## Protein content of human whole saliva from women with cutaneous lupus erythematosus and healthy controls

Whole saliva was collected under controlled conditions from women with cutaneous lupus erythematosus, an autoimmune disease that mainly affects the skin, and from people without autoimmune disease. Proteins were phenol-extracted, digested with trypsin and measured by label-free mass spectrometry. Here, samples from patients and controls are considered together as one material.

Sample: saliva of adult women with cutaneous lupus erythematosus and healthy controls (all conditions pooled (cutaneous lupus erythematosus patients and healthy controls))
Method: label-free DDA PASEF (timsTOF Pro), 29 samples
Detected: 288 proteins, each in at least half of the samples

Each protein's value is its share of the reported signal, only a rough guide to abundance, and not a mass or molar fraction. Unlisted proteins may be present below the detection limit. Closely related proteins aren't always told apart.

rank	gene name	protein	abundance (%)	detected in
1	AMY1A/AMY1C/AMY1B/…	Alpha-amylase 1A	20	29/29
2	ALB	Albumin	17	29/29
3	PIGR	Polymeric immunoglobulin receptor	5.3	29/29
4	IGHA1	Immunoglobulin heavy constant alpha 1	4.9	29/29
5	CST1	Cystatin-SN	4.8	29/29
6	P0DOX7	Immunoglobulin kappa light chain	4.3	29/29
7	P0DOX8	Immunoglobulin lambda-1 light chain	4.1	29/29
8	P0DOX2	Immunoglobulin alpha-2 heavy chain	3.4	29/29
9	JCHAIN	Immunoglobulin J chain	3	29/29
10	AZGP1	Zinc-alpha-2-glycoprotein	2.5	29/29
11	LTF	Lactotransferrin	2.1	29/29
12	CST4	Cystatin-S	1.7	29/29
13	IGLC3	Immunoglobulin lambda constant 3	1.5	29/29
14	LEG1	Protein LEG1 homolog	1.1	29/29
15	TF	Serotransferrin	0.98	29/29
16	B2M	Beta-2-microglobulin	0.81	29/29
17	KRT6A	Keratin, type II cytoskeletal 6A	0.78	29/29
18	PIP	Prolactin-inducible protein	0.75	29/29
19	IGHG1	Immunoglobulin gamma-1 heavy chain	0.65	29/29
20	SERPINB1	Leukocyte elastase inhibitor	0.63	29/29
21	IGKC	Immunoglobulin kappa constant	0.6	29/29
22	CRISP3	Cysteine-rich secretory protein 3	0.52	29/29
23	CA6	Carbonic anhydrase 6	0.51	29/29
24	LYZ	Lysozyme C	0.5	29/29
25	ACTB	Actin, cytoplasmic 1	0.49	29/29
26	ENO1	Alpha-enolase	0.49	26/29
27	DMBT1	Scavenger receptor cysteine-rich domain-containing protein DMBT1	0.4	29/29
28	MUC5B	Mucin-5B	0.4	26/29
29	A2ML1	Alpha-2-macroglobulin-like protein 1	0.4	29/29
30	CST3	Cystatin-C	0.39	29/29
31	SERPINA1	Alpha-1-antitrypsin	0.38	29/29
32	S100A9	Protein S100-A9	0.37	28/29
33	IGHM	Immunoglobulin heavy constant mu	0.37	29/29
34	C3	Complement C3	0.33	26/29
35	DEFA3/DEFA1	Neutrophil defensin 3	0.32	29/29
36	LCN1	Lipocalin-1	0.31	29/29
37	LPO	Lactoperoxidase	0.3	29/29
38	KRT13	Keratin, type I cytoskeletal 13	0.3	27/29
39	ELANE	Neutrophil elastase	0.28	28/29
40	TPI1	Triosephosphate isomerase	0.27	28/29
41	LCN2	Neutrophil gelatinase-associated lipocalin	0.26	29/29
42	KRT16	Keratin, type I cytoskeletal 16	0.26	29/29
43	A2M	Alpha-2-macroglobulin	0.25	28/29
44	HP	Haptoglobin	0.25	29/29
45	KLK1	Kallikrein-1	0.24	29/29
46	GSN	Gelsolin	0.24	29/29
47	CST5	Cystatin-D	0.23	29/29
48	TXN	Thioredoxin	0.21	29/29
49	IGHV3-30/IGHV3-30-5/IGHV3-23	Immunoglobulin heavy variable 3-30	0.16	29/29
50	ZG16B	Pancreatic adenocarcinoma up-regulated factor	0.15	26/29
51	SERPINA3	Alpha-1-antichymotrypsin	0.15	29/29
52	FABP5	Fatty acid-binding protein 5	0.15	29/29
53	SLPI	Antileukoproteinase	0.14	29/29
54	IGHV3-7	Immunoglobulin heavy variable 3-7	0.14	22/29
55	IGHG3	Immunoglobulin heavy constant gamma 3	0.14	28/29
56	HSPA1B/HSPA1A	Heat shock 70 kDa protein 1B	0.13	28/29
57	MPO	Myeloperoxidase	0.13	28/29
58	CRNN	Cornulin	0.12	29/29
59	SFN	14-3-3 protein sigma	0.12	27/29
60	IGHG2	Immunoglobulin heavy constant gamma 2	0.12	29/29
61	KRT5	Keratin, type II cytoskeletal 5	0.11	29/29
62	SERPINB3	Serpin B3	0.11	29/29
63	ANXA1	Annexin A1	0.11	27/29
64	KRT14	Keratin, type I cytoskeletal 14	0.11	29/29
65	TALDO1	Transaldolase	0.11	29/29
66	KRT4	Keratin, type II cytoskeletal 4	0.1	25/29
67	CAT	Catalase	0.1	28/29
68	SH3BGRL3	SH3 domain-binding glutamic acid-rich-like protein 3	0.1	28/29
69	HSPA8	Heat shock cognate 71 kDa protein	0.099	29/29
70	TGM3	Protein-glutamine gamma-glutamyltransferase E	0.095	27/29
71	CST2	Cystatin-SA	0.093	26/29
72	IGHV3-15	Immunoglobulin heavy variable 3-15	0.092	27/29
73	ALDOA	Fructose-bisphosphate aldolase A	0.09	28/29
74	PPIA	Peptidyl-prolyl cis-trans isomerase A	0.09	27/29
75	IGHV1-3/IGHV1-8/IGHV1-46	Immunoglobulin heavy variable 1-3	0.084	29/29
76	IGHV1-18	Immunoglobulin heavy variable 1-18	0.083	28/29
77	TKT	Transketolase	0.08	27/29
78	IGKV3-20	Immunoglobulin kappa variable 3-20	0.076	25/29
79	CAMP	Cathelicidin antimicrobial peptide	0.075	26/29
80	YWHAZ	14-3-3 protein zeta/delta	0.071	24/29
81	CSTB	Cystatin-B	0.07	23/29
82	P4HB	Protein disulfide-isomerase	0.07	25/29
83	TMPRSS11D	Transmembrane protease serine 11D	0.069	26/29
84	IL1RN	Interleukin-1 receptor antagonist protein	0.068	28/29
85	AZU1	Azurocidin	0.067	26/29
86	BPIFB2	BPI fold-containing family B member 2	0.06	29/29
87	ACTN4	Alpha-actinin-4	0.058	25/29
88	HSPA5	Endoplasmic reticulum chaperone BiP	0.058	29/29
89	IGKV2-30	Immunoglobulin kappa variable 2-30	0.055	29/29
90	S100A8	Protein S100-A8	0.055	22/29
91	IGHV4-59/IGHV4-38-2/IGHV4-30-4/…	Immunoglobulin heavy variable 4-59	0.054	28/29
92	CAP1	Adenylyl cyclase-associated protein 1	0.053	27/29
93	GAPDH	Glyceraldehyde-3-phosphate dehydrogenase	0.046	26/29
94	A1BG	Alpha-1B-glycoprotein	0.046	25/29
95	IGLV3-9	Immunoglobulin lambda variable 3-9	0.046	25/29
96	MMP9	Matrix metalloproteinase-9	0.043	25/29
97	LCP1	Plastin-2	0.043	25/29
98	PRDX1	Peroxiredoxin-1	0.042	28/29
99	PEBP1	Phosphatidylethanolamine-binding protein 1	0.042	21/29
100	ORM1	Alpha-1-acid glycoprotein 1	0.041	28/29
101	GC	Vitamin D-binding protein	0.041	28/29
102	CALML3	Calmodulin-like protein 3	0.04	26/29
103	LDHA	L-lactate dehydrogenase A chain	0.039	24/29
104	GPI	Glucose-6-phosphate isomerase	0.039	22/29
105	FGG	Fibrinogen gamma chain	0.038	25/29
106	CP	Ceruloplasmin	0.036	26/29
107	LGALS3BP	Galectin-3-binding protein	0.036	25/29
108	SPINK5	Serine protease inhibitor Kazal-type 5	0.033	29/29
109	FCGBP	IgGFc-binding protein	0.033	26/29
110	MSN	Moesin	0.032	23/29
111	HSPB1	Heat shock protein beta-1	0.032	27/29
112	ANXA2/ANXA2P2	Annexin A2	0.031	23/29
113	HPX	Hemopexin	0.028	21/29
114	LYPD3	Ly6/PLAUR domain-containing protein 3	0.028	24/29
115	TTR	Transthyretin	0.028	28/29
116	PFN1	Profilin-1	0.028	27/29
117	GRN	Progranulin	0.027	28/29
118	BPIFA2	BPI fold-containing family A member 2	0.027	23/29
119	CAPG	Macrophage-capping protein	0.027	26/29
120	S100A7	Protein S100-A7	0.026	19/29
121	DCD	Dermcidin	0.025	29/29
122	DSP	Desmoplakin	0.024	19/29
123	GSTP1	Glutathione S-transferase P	0.024	28/29
124	VCL	Vinculin	0.024	25/29
125	FLNA	Filamin-A	0.024	23/29
126	IGHV3-72	Immunoglobulin heavy variable 3-72	0.023	28/29
127	TPM4	Tropomyosin alpha-4 chain	0.023	24/29
128	RPS27A/UBA52/UBB/…	Ubiquitin-ribosomal protein eS31 fusion protein	0.023	26/29
129	FGB	Fibrinogen beta chain	0.023	21/29
130	DSG1	Desmoglein-1	0.023	27/29
131	DSG3	Desmoglein-3	0.022	27/29
132	PGAM1/PGAM4	Phosphoglycerate mutase 1	0.022	22/29
133	IGHG4	Immunoglobulin heavy constant gamma 4	0.022	23/29
134	PRSS8	Prostasin	0.021	28/29
135	NUCB2	Nucleobindin-2	0.021	26/29
136	ALDH3A1	Aldehyde dehydrogenase, dimeric NADP-preferring	0.021	25/29
137	SH3BGRL	Adapter SH3BGRL	0.02	27/29
138	VIM	Vimentin	0.019	18/29
139	KLK13	Kallikrein-13	0.019	28/29
140	APOA1	Apolipoprotein A-I	0.019	18/29
141	PGLYRP1	Peptidoglycan recognition protein 1	0.018	27/29
142	ANXA3	Annexin A3	0.017	19/29
143	CFB	Complement factor B	0.017	27/29
144	IGHV3-13	Immunoglobulin heavy variable 3-13	0.017	25/29
145	NUCB1	Nucleobindin-1	0.017	21/29
146	CD59	CD59 glycoprotein	0.017	25/29
147	IGLV8-61	Immunoglobulin lambda variable 8-61	0.017	24/29
148	GGCT	Gamma-glutamylcyclotransferase	0.017	27/29
149	IGLV1-51	Immunoglobulin lambda variable 1-51	0.016	25/29
150	COTL1	Coactosin-like protein	0.016	20/29
151	CALM3/CALM2/CALM1	Calmodulin-3	0.016	20/29
152	DSC2	Desmocollin-2	0.016	26/29
153	BPIFB1	BPI fold-containing family B member 1	0.016	26/29
154	CSTA	Cystatin-A	0.015	24/29
155	EZR	Ezrin	0.015	23/29
156	DBI	Acyl-CoA-binding protein	0.015	25/29
157	IGLC7	Immunoglobulin lambda constant 7	0.015	18/29
158	KNG1	Kininogen-1	0.015	25/29
159	FKBP1A	Peptidyl-prolyl cis-trans isomerase FKBP1A	0.015	23/29
160	YWHAB	14-3-3 protein beta/alpha	0.014	22/29
161	TIMP1	Metalloproteinase inhibitor 1	0.014	24/29
162	SOD1	Superoxide dismutase [Cu-Zn]	0.014	23/29
163	IGHV3-35	Probable non-functional immunoglobulin heavy variable 3-35	0.014	21/29
164	PLG	Plasminogen	0.014	22/29
165	SERPINC1	Antithrombin-III	0.014	29/29
166	IGLV7-46	Immunoglobulin lambda variable 7-46	0.013	22/29
167	CHI3L2	Chitinase-3-like protein 2	0.013	25/29
168	PSAP	Prosaposin	0.013	20/29
169	PDIA3	Protein disulfide-isomerase A3	0.012	23/29
170	LGALS3	Galectin-3	0.012	19/29
171	LRG1	Leucine-rich alpha-2-glycoprotein	0.011	21/29
172	IGKV6D-21	Immunoglobulin kappa variable 6D-21	0.011	23/29
173	SBSN	Suprabasin	0.011	19/29
174	IGHV3-49/IGHV3-73	Immunoglobulin heavy variable 3-49	0.011	25/29
175	IGKV3-7/IGKV3D-7	Probable non-functional immunoglobulin kappa variable 3-7	0.011	20/29
176	CTSD	Cathepsin D	0.011	23/29
177	LY6D	Lymphocyte antigen 6D	0.011	23/29
178	NPC2	NPC intracellular cholesterol transporter 2	0.01	18/29
179	NCCRP1	F-box only protein 50	0.01	25/29
180	ORM2	Alpha-1-acid glycoprotein 2	0.01	26/29
181	IGKV2D-28/IGKV2-28/IGKV2D-40/…	Immunoglobulin kappa variable 2D-28	0.01	22/29
182	IGHV3-38	Probable non-functional immunoglobulin heavy variable 3-38	0.0098	23/29
183	MYL6	Myosin light polypeptide 6	0.0098	18/29
184	LDHB	L-lactate dehydrogenase B chain	0.0097	19/29
185	S100A6	Protein S100-A6	0.0096	21/29
186	C4B/C4A	Complement C4-B	0.0095	18/29
187	TCN1	Transcobalamin-1	0.0094	23/29
188	PAM	Peptidyl-glycine alpha-amidating monooxygenase	0.0093	25/29
189	IGLV3-19	Immunoglobulin lambda variable 3-19	0.0091	18/29
190	YWHAE	14-3-3 protein epsilon	0.009	18/29
191	CDH1	Cadherin-1	0.0088	22/29
192	CTSZ	Cathepsin Z	0.0086	25/29
193	SERPINB13	Serpin B13	0.0085	22/29
194	YWHAG	14-3-3 protein gamma	0.0084	18/29
195	ACTN1	Alpha-actinin-1	0.0083	20/29
196	H4C1	Histone H4	0.0083	15/29
197	CRABP2	Cellular retinoic acid-binding protein 2	0.0082	24/29
198	CHIT1	Chitotriosidase-1	0.0082	17/29
199	GOT1	Aspartate aminotransferase, cytoplasmic	0.0082	19/29
200	SERPINB6	Serpin B6	0.0081	21/29
201	CTSB	Cathepsin B	0.0077	23/29
202	CALML5	Calmodulin-like protein 5	0.0076	24/29
203	KRT6B	Keratin, type II cytoskeletal 6B	0.0075	16/29
204	TBCA	Tubulin-specific chaperone A	0.0074	21/29
205	IGKV2D-29/IGKV2-29/IGKV2D-26	Immunoglobulin kappa variable 2D-29	0.0074	17/29
206	KRT17	Keratin, type I cytoskeletal 17	0.0074	17/29
207	HEBP2	Heme-binding protein 2	0.0073	19/29
208	DPP7	Dipeptidyl peptidase 2	0.0071	22/29
209	S100A11	Protein S100-A11	0.007	20/29
210	QSOX1	Sulfhydryl oxidase 1	0.007	23/29
211	CLU	Clusterin	0.0069	22/29
212	BASP1	Brain acid soluble protein 1	0.0068	15/29
213	PPL	Periplakin	0.0068	16/29
214	GSTO1	Glutathione S-transferase omega-1	0.0067	19/29
215	ARG1	Arginase-1	0.0067	21/29
216	HBA1	Hemoglobin subunit alpha	0.0066	18/29
217	ITIH4	Inter-alpha-trypsin inhibitor heavy chain H4	0.0063	20/29
218	TPM3/TPM1	Tropomyosin alpha-3 chain	0.0062	19/29
219	SPARCL1	SPARC-like protein 1	0.0062	20/29
220	PRDX2	Peroxiredoxin-2	0.0062	25/29
221	CTSG	Cathepsin G	0.0061	17/29
222	MDH2	Malate dehydrogenase, mitochondrial	0.006	18/29
223	ARHGDIB	Rho GDP-dissociation inhibitor 2	0.006	19/29
224	FKBP1B	Peptidyl-prolyl cis-trans isomerase FKBP1B	0.0059	18/29
225	MYH9	Myosin-9	0.0057	15/29
226	KLK10	Kallikrein-10	0.0057	18/29
227	IGKV1D-39/IGKV1-39	Immunoglobulin kappa variable 1D-39	0.0056	17/29
228	IGLV1-47/IGLV1-44	Immunoglobulin lambda variable 1-47	0.0056	18/29
229	FLG2	Filaggrin-2	0.0053	23/29
230	HRNR	Hornerin	0.0053	16/29
231	PLTP	Phospholipid transfer protein	0.0052	21/29
232	EEF1G	Elongation factor 1-gamma	0.0051	17/29
233	CLC	Galectin-10	0.005	16/29
234	NME2/NME2P1	Nucleoside diphosphate kinase B	0.005	21/29
235	IGKV3-11/IGKV3D-11	Immunoglobulin kappa variable 3-11	0.0049	22/29
236	PTGR1	Prostaglandin reductase 1	0.0048	22/29
237	EFHD2	EF-hand domain-containing protein D2	0.0045	15/29
238	MDH1	Malate dehydrogenase, cytoplasmic	0.0044	15/29
239	IGKV2-24/IGKV2D-24	Immunoglobulin kappa variable 2-24	0.0042	19/29
240	CYCS	Cytochrome c	0.0042	21/29
241	TAGLN2	Transgelin-2	0.0041	22/29
242	RBP4	Retinol-binding protein 4	0.0041	21/29
243	AHSG	Alpha-2-HS-glycoprotein	0.004	17/29
244	UBE2N/UBE2NL	Ubiquitin-conjugating enzyme E2 N	0.004	20/29
245	PRDX4	Peroxiredoxin-4	0.0039	18/29
246	APOH	Beta-2-glycoprotein 1	0.0038	16/29
247	PKM	Pyruvate kinase PKM	0.0037	19/29
248	ALYREF	THO complex subunit 4	0.0037	19/29
249	RAB11B/RAB11A	Ras-related protein Rab-11B	0.0037	18/29
250	CEACAM8	Cell adhesion molecule CEACAM8	0.0036	17/29
251	LMNB1	Lamin-B1	0.0036	17/29
252	COL6A1	Collagen alpha-1(VI) chain	0.0035	21/29
253	IGLV4-69	Immunoglobulin lambda variable 4-69	0.0034	17/29
254	GSS	Glutathione synthetase	0.0034	18/29
255	CAPZA1	F-actin-capping protein subunit alpha-1	0.0034	17/29
256	PARK7	Parkinson disease protein 7	0.0033	16/29
257	IGHV3-74	Immunoglobulin heavy variable 3-74	0.0032	21/29
258	CORO1A	Coronin-1A	0.0032	16/29
259	LTA4H	Leukotriene A-4 hydrolase	0.0031	19/29
260	MELTF	Melanotransferrin	0.0031	23/29
261	AFM	Afamin	0.0031	18/29
262	KPRP	Keratinocyte proline-rich protein	0.003	15/29
263	PGK1	Phosphoglycerate kinase 1	0.0029	21/29
264	SPTAN1	Spectrin alpha chain, non-erythrocytic 1	0.0028	15/29
265	HBB	Hemoglobin subunit beta	0.0026	16/29
266	HSPE1	10 kDa heat shock protein, mitochondrial	0.0025	19/29
267	FCGR3B	Low affinity immunoglobulin gamma Fc region receptor III-B	0.0024	16/29
268	S100P	Protein S100-P	0.0024	18/29
269	KLK6	Kallikrein-6	0.0024	20/29
270	TFF3	Trefoil factor 3	0.0023	16/29
271	IGLV3-27	Immunoglobulin lambda variable 3-27	0.0023	19/29
272	WFDC2	WAP four-disulfide core domain protein 2	0.0023	20/29
273	SUMO2/SUMO4/SUMO3	Small ubiquitin-related modifier 2	0.0022	15/29
274	NQO2	Ribosyldihydronicotinamide dehydrogenase [quinone]	0.0022	18/29
275	CPPED1	Serine/threonine-protein phosphatase CPPED1	0.0021	16/29
276	VTN	Vitronectin	0.002	17/29
277	PRKCSH	Glucosidase 2 subunit beta	0.0019	17/29
278	IDH1	Isocitrate dehydrogenase [NADP] cytoplasmic	0.0019	20/29
279	FN1	Fibronectin	0.0018	15/29
280	CFH	Complement factor H	0.0018	16/29
281	SLURP2	Secreted Ly-6/uPAR domain-containing protein 2	0.0016	15/29
282	TMPRSS11E	Transmembrane protease serine 11E	0.0016	15/29
283	CD14	Monocyte differentiation antigen CD14	0.0016	15/29
284	RNASE4	Ribonuclease 4	0.0016	16/29
285	SPINT1	Kunitz-type protease inhibitor 1	0.0015	15/29
286	FLG	Filaggrin	0.0012	15/29
287	TLN1	Talin-1	0.0011	17/29
288	RNASET2	Ribonuclease T2	0.00098	15/29

The most intense proteins are secretions of the salivary glands, such as alpha-amylase, the S-type cystatins, carbonic anhydrase 6, prolactin-inducible protein and mucin-5B, together with secretory IgA and its polymeric immunoglobulin receptor and J chain. Plasma proteins such as albumin, serotransferrin and alpha-1-antitrypsin are also prominent, because saliva carries a filtrate of blood. Neutrophil proteins including defensins, neutrophil elastase, S100-A9 and lipocalin-2, along with the mucosal keratins 6A, 13 and 16, reflect leukocytes and shed epithelial cells normally present in the mouth. Values are each protein's share of the total protein signal, not absolute amounts. The 29 replicates come from 22 participants, so some are repeat measurements of the same individuals.